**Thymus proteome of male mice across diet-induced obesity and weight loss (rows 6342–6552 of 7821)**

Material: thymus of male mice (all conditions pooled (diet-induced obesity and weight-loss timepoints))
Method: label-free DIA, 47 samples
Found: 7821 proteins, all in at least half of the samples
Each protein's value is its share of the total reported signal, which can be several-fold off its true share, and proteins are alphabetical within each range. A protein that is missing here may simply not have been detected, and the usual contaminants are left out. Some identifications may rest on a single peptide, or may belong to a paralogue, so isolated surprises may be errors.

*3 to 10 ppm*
symbol	protein_id
Abca9	Q8K449
Abcd4	O89016
Abl2	Q4JIM5
Abraxas1	Q8BPZ8
Abt1	Q9QYL7
Abtb3	Q6GQW0
Acy3	Q91XE4
Add2	Q9QYB8
Agap3	Q8VHH5
Aif1l	Q9EQX4
Aim2	Q91VJ1
Akap17b	A2A3V1
Aldh1a2	Q62148
Alg1	Q921Q3
Angel2	Q8K1C0
Antxr2	Q6DFX2
Ap5b1	Q3TAP4
Arf2	Q8BSL7
Arhgap18	Q8K0Q5
Arhgef12	Q8R4H2
Arhgef18	Q6P9R4
Asxl2	Q8BZ32
Atf2	P16951
Atp13a3	Q5XF89
B3galt6	Q91Z92
Baiap2l1	Q9DBJ3
Becn1	O88597
Bfar	Q8R079
Bub1b	Q9Z1S0
Cacna2d1	O08532
Ccdc43	Q9CR29
Ccdc97	Q9DBT3
Ccnd3	P30282
Cd180	Q62192
Cd79a	P11911
Cdk19	Q8BWD8
Ceacam1	P31809
Cemip2	Q5FWI3
Cep164	Q5DU05
Cfap298	Q8BL95
Chm	Q9QXG2
Clasrp	Q8CFC7
Col14a1	Q80X19
Coq7	P97478
Ctnna3	Q65CL1
Cyp51a1	Q8K0C4
Daglb	Q91WC9
Dalrd3	Q6PJN8
Dclk1	Q9JLM8
Dcp1b	Q3U564
Ddx24	Q9ESV0
Dennd11	Q3UHG7
Dennd2d	Q91VV4
Dennd6a	Q8BH65
Dhx40	Q6PE54
Diras2	Q5PR73
Dis3l	Q8C0S1
Dnm3	Q8BZ98
Drosha	Q5HZJ0
Dtnb	O70585
Echdc2	Q3TLP5
Eif1ad	Q3THJ3
Ep300	B2RWS6
Eps8	Q08509
Exoc6	Q8R313
Exoc6b	A6H5Z3
Fam118b	Q8C569
Fam210b	Q9D8B6
Fancd2	Q80V62
Fiz1	Q9WTJ4
Fnbp1l	Q8K012
Foxj3	Q8BUR3
Frmd4a/Frmd4b	Q8BIE6
Gabpb1	Q00420
Gadd45a	P48316
Gbp5	Q8CFB4
Gemin6	Q9CX53
Ggps1	Q9WTN0
Gnb4	P29387
Gpatch4	Q3TFK5
Gramd4	Q8CB44
Gtf2h2	Q9JIB4
Haus8	Q99L00
Hmg20b	Q9Z104
Homer3	Q99JP6
Ighv1-61	P01749
Igsf3	Q6ZQA6
Irf4	Q64287
Irf8	P23611
Isca1	Q9D924
Itprid2	Q922B9
Jmjd7	P0C872
Kat5	Q8CHK4
Kdm5a	Q3UXZ9
Kif20b	Q80WE4
Kif21a	Q9QXL2
Klhdc7a	A2APT9
Klhl9	Q6ZPT1
Kmt2b	O08550
Lgals8	Q9JL15
Lrrfip2	Q91WK0
Maf1	Q9D0U6
Map1lc3a	Q91VR7
Map4k2	Q61161
Map4k5	Q8BPM2
Mapk11	Q9WUI1
Mbnl2	Q8C181
Mfsd5	Q921Y4
Mgmt	P26187
Mgp	P19788
Mlxipl	Q99MZ3
Mme	Q61391
Mocos	Q14CH1
Mocs2	Q9Z224
Mplkip	Q9D011
Mrpl27	Q99N92
Msln	Q61468
Mxra7	Q9CZH7
Myom1	Q62234
Nagpa	Q8BJ48
Nkrf	Q8BY02
Nsa2	Q9CR47
Ntaq1	Q80WB5
Nup42	Q8CIC2
Pacs2	Q3V3Q7
Pafah2	Q8VDG7
Panx1	Q9JIP4
Pbxip1	Q3TVI8
Pdcd1	Q02242
Pde2a	Q922S4
Pde4d	Q01063
Pde5a	Q8CG03
Pex13	Q9D0K1
Pex6	Q99LC9
Pgap1	Q3UUQ7
Phf20l1	Q8CCJ9
Pigo	Q9JJI6
Plcb2	A3KGF7
Pld2	P97813
Plekhm1	Q7TSI1
Plekho1	Q9JIY0
Plxna1	P70206
Pms2	P54279
Ppcdc	Q8BZB2
Ppfia3	P60469
Prmt9	Q3U3W5
Proser1	Q5PRE5
Ptcd1	Q8C2E4
Ptk7	Q8BKG3
Ptprg	Q05909
Pus7l	Q8CE46
Q9CWU4	Q9CWU4
Rab27b	Q99P58
Rab3a	P63011
Rab3il1	Q8VDV3
Ralgapa1	Q6GYP7
Rapgef2	Q8CHG7
Rasgrp1	Q9Z1S3
Rasip1	Q3U0S6
Rbfox2/Rbfox1	Q8BP71
Relb	Q04863
Rex1bd	Q9CYZ6
Rfxap	Q8VCG9
Rictor	Q6QI06
Ring1	O35730
Rint1	Q8BZ36
Rnase4	Q9JJH1
Rnf214	Q8BFU3
Rnf6	Q9DBU5
RO60	O08848
Rsrp1	Q3UC65
S100b	P50114
Sdsl	Q8R238
Sema4b	Q62179
Sik2	Q8CFH6
Slc25a30	Q9CR58
Slc35e1	Q8CD26
Slc66a2	Q80XM9
Slc7a11	Q9WTR6
Slc9a9	Q8BZ00
Slco2b1	Q8BXB6
Snx14	Q8BHY8
Sparc	P07214
Stx3	Q64704
Syne2	Q6ZWQ0
Tab2	Q99K90
Tada1	Q99LM9
Tdp2	Q9JJX7
Tgfb1	P04202
Tgfbr3	O88393
Th	P24529
Them4	Q3UUI3
Thnsl1	Q8BH55
Tjap1	Q9DCD5
Tmem176b	Q9R1Q6
Tmem177	Q8BPE4
Tmem201	A2A8U2
Tmem209	Q8BRG8
Tnni3	P48787
Top3a	O70157
Ttc7a	Q8BGB2
Tubgcp6	G5E8P0
Txlnb	Q8VBT1
Ube3b	Q9ES34
Ugcg	O88693
Uimc1	Q5U5Q9
Vps37b	Q8R0J7
Wars2	Q9CYK1
Zbtb14	Q08376
Zmym5	Q3U2E2
Znf787	Q8BIF9